Ras-related protein Rab-2A (RAB2A), Canis lupus [G1K288]

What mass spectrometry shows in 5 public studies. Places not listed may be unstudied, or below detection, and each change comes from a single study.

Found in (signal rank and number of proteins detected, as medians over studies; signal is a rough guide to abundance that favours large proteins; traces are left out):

endothelial colony-forming cells  no. 610 of 7200 (1 study)
mammary tumor  no. 650 of 2000 (1 study)

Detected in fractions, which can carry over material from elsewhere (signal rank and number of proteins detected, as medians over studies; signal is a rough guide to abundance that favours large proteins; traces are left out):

proximal colon, mucus  no. 350 of 3200 (1 study)
distal colon, mucus  no. 420 of 3600 (1 study)
jejunum, mucus  no. 420 of 3500 (1 study)
duodenum, mucus  no. 420 of 3300 (1 study)
dog uterine stromal cells, extracellular vesicles  no. 400 of 2200 (1 study)
ileum, mucus  no. 480 of 3100 (1 study)
cecum, mucus  no. 660 of 2700 (1 study)

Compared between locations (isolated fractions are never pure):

pooled cerebrospinal fluid from dogs; SEC fraction 3 (EV-enriched) vs intact CSF: 150-fold higher (n=3)
pooled cerebrospinal fluid from dogs; SEC fraction 3 vs SEC fraction 5: 25-fold higher (n=3)